## Human EW-22 Ewing sarcoma cells: proteome after inducible EWSR1-FLI1 knockdown (1 to 209 of 418)

In Ewing sarcoma, the EWSR1-FLI1 fusion protein sustains proliferation and blocks mesenchymal differentiation. EW-22 cells carry an shRNA against the fusion that is switched on by doxycycline. Cells were cultured with 1 µg/ml doxycycline for 96 h or left untreated, then washed of serum and lysed.

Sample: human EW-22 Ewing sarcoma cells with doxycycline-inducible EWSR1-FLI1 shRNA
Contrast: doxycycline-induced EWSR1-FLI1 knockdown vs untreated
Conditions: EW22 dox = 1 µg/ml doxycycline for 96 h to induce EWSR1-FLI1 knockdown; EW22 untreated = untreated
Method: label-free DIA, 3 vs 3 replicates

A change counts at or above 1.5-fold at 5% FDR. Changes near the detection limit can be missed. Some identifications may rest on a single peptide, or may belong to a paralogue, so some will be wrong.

Of 5140 proteins tested, 225 were higher and 193 lower in “EW22 dox” than in “EW22 untreated”.

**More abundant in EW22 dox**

| gene | protein | factor | same direction in | q |
| --- | --- | --- | --- | --- |
| DKK1 | Dickkopf-related protein 1 | 13× | 3/3 | 0.0002 |
| MGP | Matrix Gla protein | 7.9× | 3/3 | 0.003 |
| COL3A1 | Collagen alpha-1(III) chain | 4.8× | 3/3 | 0.0001 |
| RDH10 | Retinol dehydrogenase 10 | 4.7× | 3/3 | 4e-05 |
| CRYAB | Alpha-crystallin B chain | 4.3× | 3/3 | 0.0007 |
| TRAF3IP1 | TRAF3-interacting protein 1 | 4.1× | 3/3 | 0.002 |
| PRND | Prion-like protein doppel | 4.1× | 3/3 | 9e-05 |
| SULT1E1 | Sulfotransferase 1E1 | 4× | 3/3 | 0.0002 |
| PCOLCE | Procollagen C-endopeptidase enhancer 1 | 3.9× | 3/3 | 0.0004 |
| CRABP1 | Cellular retinoic acid-binding protein 1 | 3.6× | 3/3 | 0.0005 |
| COQ8B | Atypical kinase COQ8B, mitochondrial | 3.6× | 3/3 | 0.002 |
| CALD1 | Caldesmon | 3.5× | 3/3 | 0.0005 |
| NOL3 | Nucleolar protein 3 | 3.4× | 3/3 | 0.01 |
| GMIP | GEM-interacting protein | 3.2× | 3/3 | 0.002 |
| ISLR | Immunoglobulin superfamily containing leucine-rich repeat protein | 3.2× | 3/3 | 7e-05 |
| MARCKS | Myristoylated alanine-rich C-kinase substrate | 3.1× | 3/3 | 0.001 |
| CDH6 | Cadherin-6 | 3.1× | 3/3 | 0.0005 |
| PRRX1 | Paired mesoderm homeobox protein 1 | 3× | 3/3 | 0.0007 |
| TAGLN | Transgelin | 2.9× | 3/3 | 0.0008 |
| CES4A | Carboxylesterase 4A | 2.9× | 3/3 | 0.01 |
| DYSF | Dysferlin | 2.9× | 3/3 | 0.01 |
| CASP9 | Caspase-9 | 2.9× | 3/3 | 0.006 |
| NIN | Ninein | 2.8× | 3/3 | 0.008 |
| FSTL1 | Follistatin-related protein 1 | 2.7× | 3/3 | 0.007 |
| CNTN3 | Contactin-3 | 2.7× | 3/3 | 0.003 |
| LIMCH1 | LIM and calponin homology domains-containing protein 1 | 2.7× | 3/3 | 0.0001 |
| HEATR5A | HEAT repeat-containing protein 5A | 2.6× | 3/3 | 0.02 |
| SNTB2 | Beta-2-syntrophin | 2.6× | 3/3 | 0.002 |
| NCOA6 | Nuclear receptor coactivator 6 | 2.6× | 3/3 | 0.02 |
| C1QTNF3 | Complement C1q tumor necrosis factor-related protein 3 | 2.5× | 3/3 | 0.006 |
| TPP1 | Tripeptidyl-peptidase 1 | 2.5× | 3/3 | 0.0007 |
| P4HA2 | Prolyl 4-hydroxylase subunit alpha-2 | 2.4× | 3/3 | 0.0004 |
| GSN | Gelsolin | 2.4× | 3/3 | 0.0003 |
| GNG12 | Guanine nucleotide-binding protein G(I)/G(S)/G(O) subunit gamma-12 | 2.4× | 3/3 | 0.03 |
| KCNAB2 | Voltage-gated potassium channel subunit beta-2 | 2.3× | 3/3 | 0.003 |
| SERPINE2 | Glia-derived nexin | 2.3× | 3/3 | 0.005 |
| CFAP74 | Cilia- and flagella-associated protein 74 | 2.3× | 3/3 | 0.02 |
| ASS1 | Argininosuccinate synthase | 2.3× | 3/3 | 0.0003 |
| EGFL7 | Epidermal growth factor-like protein 7 | 2.3× | 3/3 | 0.003 |
| TRAPPC13 | Trafficking protein particle complex subunit 13 | 2.3× | 3/3 | 0.008 |
| PDGFRB | Platelet-derived growth factor receptor beta | 2.3× | 3/3 | 0.03 |
| IRS1 | Insulin receptor substrate 1 | 2.3× | 3/3 | 0.002 |
| ARFGAP2 | ADP-ribosylation factor GTPase-activating protein 2 | 2.3× | 3/3 | 0.02 |
| GPC6 | Glypican-6 | 2.3× | 3/3 | 0.0005 |
| EBF3 | Transcription factor COE3 | 2.2× | 3/3 | 0.003 |
| PLD3 | 5'-3' exonuclease PLD3 | 2.2× | 3/3 | 0.0002 |
| HMCN1 | Hemicentin-1 | 2.2× | 3/3 | 0.001 |
| CCN1 | CCN family member 1 | 2.2× | 3/3 | 0.004 |
| MEGF6 | Multiple epidermal growth factor-like domains protein 6 | 2.2× | 3/3 | 0.004 |
| FHL1 | Four and a half LIM domains protein 1 | 2.2× | 3/3 | 0.0007 |
| INA | Alpha-internexin | 2.2× | 3/3 | 0.0005 |
| ALDH1A1 | Aldehyde dehydrogenase 1A1 | 2.2× | 3/3 | 0.0001 |
| ADAMTS4 | A disintegrin and metalloproteinase with thrombospondin motifs 4 | 2.1× | 3/3 | 0.009 |
| VRK2 | Serine/threonine-protein kinase VRK2 | 2.1× | 3/3 | 0.03 |
| MAST3 | Microtubule-associated serine/threonine-protein kinase 3 | 2.1× | 3/3 | 0.02 |
| TIMELESS | Protein timeless homolog | 2.1× | 3/3 | 0.0004 |
| HEXA | Beta-hexosaminidase subunit alpha | 2.1× | 3/3 | 0.0006 |
| RRAS | Ras-related protein R-Ras | 2.1× | 3/3 | 0.03 |
| SLC9B2 | Sodium/hydrogen exchanger 9B2 | 2.1× | 3/3 | 0.02 |
| FKBP9 | Peptidyl-prolyl cis-trans isomerase FKBP9 | 2.1× | 3/3 | 0.0002 |
| QSOX1 | Sulfhydryl oxidase 1 | 2.1× | 3/3 | 0.007 |
| ARSB | Arylsulfatase B | 2.1× | 3/3 | 0.01 |
| BCHE | Cholinesterase | 2.1× | 3/3 | 0.001 |
| IGFBP2 | Insulin-like growth factor-binding protein 2 | 2.1× | 3/3 | 0.01 |
| MDK | Midkine | 2.1× | 3/3 | 0.005 |
| B3GLCT | Beta-1,3-glucosyltransferase | 2.1× | 3/3 | 0.002 |
| COTL1 | Coactosin-like protein | 2.1× | 3/3 | 0.004 |
| TMEM39A | Transmembrane protein 39A | 2.1× | 3/3 | 0.02 |
| LOXL1 | Lysyl oxidase homolog 1 | 2.1× | 3/3 | 0.007 |
| FNDC3B | Fibronectin type III domain-containing protein 3B | 2.1× | 3/3 | 0.03 |
| AHDC1 | Transcription factor Gibbin | 2× | 3/3 | 0.003 |
| TES | Testin | 2× | 3/3 | 0.0007 |
| PBXIP1 | Pre-B-cell leukemia transcription factor-interacting protein 1 | 2× | 3/3 | 0.0001 |
| NUB1 | NEDD8 ultimate buster 1 | 2× | 3/3 | 0.02 |
| SLC25A40 | Mitochondrial glutathione transporter SLC25A40 | 2× | 3/3 | 0.005 |
| COL18A1 | Collagen alpha-1(XVIII) chain | 2× | 3/3 | 0.0005 |
| CPVL | Probable serine carboxypeptidase CPVL | 2× | 3/3 | 0.0002 |
| HEXB | Beta-hexosaminidase subunit beta | 1.9× | 3/3 | 0.003 |
| CLASRP | CLK4-associating serine/arginine rich protein | 1.9× | 3/3 | 0.02 |
| INAFM2 | Putative transmembrane protein INAFM2 | 1.9× | 3/3 | 0.002 |
| FAM169A | Soluble lamin-associated protein of 75 kDa | 1.9× | 3/3 | 0.005 |
| ACTA1 | Actin, alpha skeletal muscle | 1.9× | 3/3 | 0.02 |
| HSPG2 | Basement membrane-specific heparan sulfate proteoglycan core protein | 1.9× | 3/3 | 0.002 |
| ZYX | Zyxin | 1.9× | 3/3 | 0.007 |
| POFUT2 | GDP-fucose protein O-fucosyltransferase 2 | 1.9× | 3/3 | 0.001 |
| PLS3 | Plastin-3 | 1.9× | 3/3 | 0.0007 |
| NFIA | Nuclear factor 1 A-type | 1.9× | 3/3 | 0.02 |
| CD276 | CD276 antigen | 1.9× | 3/3 | 0.002 |
| NDUFB2 | NADH dehydrogenase [ubiquinone] 1 beta subcomplex subunit 2, mitochondrial | 1.9× | 3/3 | 0.006 |
| DST | Dystonin | 1.9× | 3/3 | 0.02 |
| CCDC158 | Coiled-coil domain-containing protein 158 | 1.9× | 3/3 | 0.008 |
| THBS1 | Thrombospondin-1 | 1.9× | 3/3 | 0.004 |
| STOM | Stomatin | 1.9× | 3/3 | 0.0002 |
| GNAS | Guanine nucleotide-binding protein G(s) subunit alpha isoforms XLas | 1.9× | 3/3 | 0.002 |
| NEU1 | Sialidase-1 | 1.9× | 3/3 | 0.002 |
| PCLO | Protein piccolo | 1.9× | 3/3 | 0.02 |
| ZNF579 | Zinc finger protein 579 | 1.9× | 3/3 | 0.002 |
| TM7SF2 | Delta(14)-sterol reductase TM7SF2 | 1.9× | 3/3 | 0.002 |
| SLC37A3 | Sugar phosphate exchanger 3 | 1.8× | 3/3 | 0.01 |
| DPP7 | Dipeptidyl peptidase 2 | 1.8× | 3/3 | 0.0003 |
| CD248 | Endosialin | 1.8× | 3/3 | 0.001 |
| PPIB | Peptidyl-prolyl cis-trans isomerase B | 1.8× | 3/3 | 0.0003 |
| DHRS4 | Dehydrogenase/reductase SDR family member 4 | 1.8× | 3/3 | 0.005 |
| CLU | Clusterin | 1.8× | 3/3 | 0.0005 |
| COL5A2 | Collagen alpha-2(V) chain | 1.8× | 3/3 | 0.004 |

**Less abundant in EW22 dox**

| gene | protein | factor | same direction in | q |
| --- | --- | --- | --- | --- |
| DTL | Denticleless protein homolog | 2200× | 3/3 | 6e-05 |
| PCLAF | PCNA-associated factor | 46× | 3/3 | 0.0004 |
| ZC3H8 | Zinc finger CCCH domain-containing protein 8 | 9.2× | 3/3 | 0.04 |
| PNMA2 | Paraneoplastic antigen Ma2 | 4.9× | 3/3 | 0.006 |
| UBE2T | Ubiquitin-conjugating enzyme E2 T | 4.3× | 3/3 | 6e-05 |
| TK1 | Thymidine kinase, cytosolic | 4.1× | 3/3 | 0.0007 |
| DHFR | Dihydrofolate reductase | 4× | 3/3 | 0.0002 |
| ZNF277 | Zinc finger protein 277 | 3.7× | 3/3 | 6e-05 |
| RRM2 | Ribonucleoside-diphosphate reductase subunit M2 | 3.6× | 3/3 | 0.04 |
| CDK1 | Cyclin-dependent kinase 1 | 3.5× | 3/3 | 0.0001 |
| ERCC6L | DNA excision repair protein ERCC-6-like | 3.4× | 3/3 | 0.0007 |
| TACC3 | Transforming acidic coiled-coil-containing protein 3 | 3.3× | 3/3 | 0.04 |
| DGKB | Diacylglycerol kinase beta | 3.3× | 3/3 | 0.002 |
| BUB1B | Mitotic checkpoint serine/threonine-protein kinase BUB1 beta | 3.3× | 3/3 | 0.001 |
| CCNA2 | Cyclin-A2 | 3.2× | 3/3 | 0.008 |
| PBK | Lymphokine-activated killer T-cell-originated protein kinase | 3.2× | 3/3 | 0.0007 |
| SPC25 | Kinetochore protein Spc25 | 3.1× | 3/3 | 0.0006 |
| SLC1A4 | Neutral amino acid transporter A | 3× | 3/3 | 0.0003 |
| AURKB | Aurora kinase B | 3× | 3/3 | 0.01 |
| EFHD1 | EF-hand domain-containing protein D1 | 3× | 3/3 | 0.009 |
| MRFAP1 | MORF4 family-associated protein 1 | 2.9× | 3/3 | 0.02 |
| IL1RAP | Interleukin-1 receptor accessory protein | 2.9× | 3/3 | 0.01 |
| KIFC1 | Kinesin-like protein KIFC1 | 2.8× | 3/3 | 0.003 |
| USP54 | Ubiquitin carboxyl-terminal hydrolase 54 | 2.8× | 3/3 | 0.0006 |
| KPNA2 | Importin subunit alpha-1 | 2.8× | 3/3 | 0.0001 |
| DUT | Deoxyuridine 5'-triphosphate nucleotidohydrolase, mitochondrial | 2.8× | 3/3 | 0.001 |
| EVC | EvC complex member EVC | 2.7× | 3/3 | 0.04 |
| IRS2 | Insulin receptor substrate 2 | 2.7× | 3/3 | 0.0002 |
| MCM5 | DNA replication licensing factor MCM5 | 2.7× | 3/3 | 9e-05 |
| ASF1B | Histone chaperone ASF1B | 2.6× | 3/3 | 0.0006 |
| MCM7 | DNA replication licensing factor MCM7 | 2.6× | 3/3 | 6e-05 |
| JPH1 | Junctophilin-1 | 2.6× | 3/3 | 0.006 |
| MCM2 | DNA replication licensing factor MCM2 | 2.6× | 3/3 | 6e-05 |
| MAD2L1 | Mitotic spindle assembly checkpoint protein MAD2A | 2.5× | 3/3 | 0.0004 |
| RRM1 | Ribonucleoside-diphosphate reductase large subunit | 2.4× | 3/3 | 0.0001 |
| CDK2 | Cyclin-dependent kinase 2 | 2.4× | 3/3 | 0.0003 |
| GPATCH11 | G patch domain-containing protein 11 | 2.3× | 3/3 | 0.03 |
| MCM4 | DNA replication licensing factor MCM4 | 2.3× | 3/3 | 0.0002 |
| MCM3 | DNA replication licensing factor MCM3 | 2.3× | 3/3 | 0.0001 |
| CCNB1 | G2/mitotic-specific cyclin-B1 | 2.3× | 3/3 | 0.001 |
| OBI1 | ORC ubiquitin ligase 1 | 2.2× | 3/3 | 0.001 |
| ATAD2 | ATPase family AAA domain-containing protein 2 | 2.2× | 3/3 | 0.007 |
| MCM6 | DNA replication licensing factor MCM6 | 2.2× | 3/3 | 0.0006 |
| GPN3 | GPN-loop GTPase 3 | 2.2× | 3/3 | 0.008 |
| UBE2S | Ubiquitin-conjugating enzyme E2 S | 2.2× | 3/3 | 0.003 |
| IFI44 | Interferon-induced protein 44 | 2.2× | 3/3 | 0.004 |
| PKP2 | Plakophilin-2 | 2.2× | 3/3 | 0.004 |
| GINS3 | DNA replication complex GINS protein PSF3 | 2.1× | 3/3 | 0.01 |
| ARK2N | Protein ARK2N | 2.1× | 3/3 | 0.006 |
| AK6 | Adenylate kinase isoenzyme 6 | 2.1× | 3/3 | 0.006 |
| LRATD2 | Protein LRATD2 | 2.1× | 3/3 | 0.0007 |
| DCTPP1 | dCTP pyrophosphatase 1 | 2.1× | 3/3 | 0.001 |
| SYN1 | Synapsin-1 | 2.1× | 3/3 | 0.0004 |
| PCNA | Proliferating cell nuclear antigen | 2.1× | 3/3 | 0.0002 |
| KIAA1671 | Uncharacterized protein KIAA1671 | 2× | 3/3 | 0.05 |
| POLA1 | DNA polymerase alpha catalytic subunit | 2× | 3/3 | 0.0006 |
| KNTC1 | Kinetochore-associated protein 1 | 2× | 3/3 | 0.004 |
| ASNS | Asparagine synthetase [glutamine-hydrolyzing] | 2× | 3/3 | 0.0004 |
| TFRC | Transferrin receptor protein 1 | 2× | 3/3 | 9e-05 |
| PRC1 | Protein regulator of cytokinesis 1 | 2× | 3/3 | 0.002 |
| FCGRT | IgG receptor FcRn large subunit p51 | 2× | 3/3 | 0.0005 |
| CASP2 | Caspase-2 | 2× | 3/3 | 0.003 |
| GSTM4 | Glutathione S-transferase Mu 4 | 2× | 3/3 | 0.0008 |
| RASSF2 | Ras association domain-containing protein 2 | 1.9× | 3/3 | 0.004 |
| FERMT3 | Fermitin family homolog 3 | 1.9× | 3/3 | 0.005 |
| SMC4 | Structural maintenance of chromosomes protein 4 | 1.9× | 3/3 | 0.0002 |
| KIF2C | Kinesin-like protein KIF2C | 1.9× | 3/3 | 0.01 |
| GINS4 | DNA replication complex GINS protein SLD5 | 1.9× | 3/3 | 0.004 |
| NIBAN1 | Protein Niban 1 | 1.9× | 3/3 | 0.0007 |
| NUDT1 | Oxidized purine nucleoside triphosphate hydrolase | 1.9× | 3/3 | 0.0009 |
| PKP1 | Plakophilin-1 | 1.9× | 3/3 | 0.01 |
| MCMBP | Mini-chromosome maintenance complex-binding protein | 1.9× | 3/3 | 0.003 |
| TUBG1 | Tubulin gamma-1 chain | 1.9× | 3/3 | 0.01 |
| PALB2 | Partner and localizer of BRCA2 | 1.9× | 3/3 | 0.002 |
| TYMS | Thymidylate synthase | 1.8× | 3/3 | 0.006 |
| SMC2 | Structural maintenance of chromosomes protein 2 | 1.8× | 3/3 | 0.0002 |
| TRIP13 | Pachytene checkpoint protein 2 homolog | 1.8× | 3/3 | 0.0005 |
| SECISBP2 | Selenocysteine insertion sequence-binding protein 2 | 1.8× | 3/3 | 0.005 |
| MYO1G | Unconventional myosin-Ig | 1.8× | 3/3 | 0.04 |
| POLA2 | DNA polymerase alpha subunit B | 1.8× | 3/3 | 0.0007 |
| RFC5 | Replication factor C subunit 5 | 1.8× | 3/3 | 0.001 |
| DNMT1 | DNA (cytosine-5)-methyltransferase 1 | 1.8× | 3/3 | 0.03 |
| GAN | Gigaxonin | 1.8× | 3/3 | 0.006 |
| AMER2 | APC membrane recruitment protein 2 | 1.8× | 3/3 | 0.0005 |
| NCAPG2 | Condensin-2 complex subunit G2 | 1.8× | 3/3 | 0.007 |
| GLB1L2 | Beta-galactosidase-1-like protein 2 | 1.8× | 3/3 | 0.002 |
| RFC4 | Replication factor C subunit 4 | 1.8× | 3/3 | 0.001 |
| PRPS2 | Ribose-phosphate pyrophosphokinase 2 | 1.8× | 3/3 | 0.0005 |
| POLD2 | DNA polymerase delta subunit 2 | 1.8× | 3/3 | 0.0003 |
| TRIM4 | E3 ubiquitin-protein ligase TRIM4 | 1.8× | 3/3 | 0.01 |
| PRAME | Melanoma antigen preferentially expressed in tumors | 1.8× | 3/3 | 0.02 |
| EIF2D | Eukaryotic translation initiation factor 2D | 1.8× | 3/3 | 0.02 |
| SLC29A1 | Equilibrative nucleoside transporter 1 | 1.8× | 3/3 | 0.02 |
| SCAI | Protein SCAI | 1.8× | 3/3 | 0.03 |
| NASP | Nuclear autoantigenic sperm protein | 1.8× | 3/3 | 0.004 |
| FKBP15 | FK506-binding protein 15 | 1.8× | 3/3 | 0.002 |
| PNP | Purine nucleoside phosphorylase | 1.8× | 3/3 | 0.0006 |
| SIRT1 | NAD-dependent protein deacetylase sirtuin-1 | 1.7× | 3/3 | 0.04 |
| CYP4F22 | Ultra-long-chain fatty acid omega-hydroxylase | 1.7× | 3/3 | 0.007 |
| RB1 | Retinoblastoma-associated protein | 1.7× | 3/3 | 0.004 |
| TTK | Dual specificity protein kinase TTK | 1.7× | 3/3 | 0.005 |
| BBS9 | Protein PTHB1 | 1.7× | 3/3 | 0.002 |
| ARHGEF1 | Rho guanine nucleotide exchange factor 1 | 1.7× | 3/3 | 0.0004 |
| PTPRF | Receptor-type tyrosine-protein phosphatase F | 1.7× | 3/3 | 0.0002 |

DNA replication and mitotic proteins, including TK1, DHFR, RRM2, CDK1, cyclin A2, BUB1B and Aurora B, fall, consistent with slowed proliferation. Extracellular matrix proteins such as matrix Gla protein, collagen III and PCOLCE increase. The extreme fold for DTL should be read with caution. The three replicates per condition are technical replicates of a single cell line.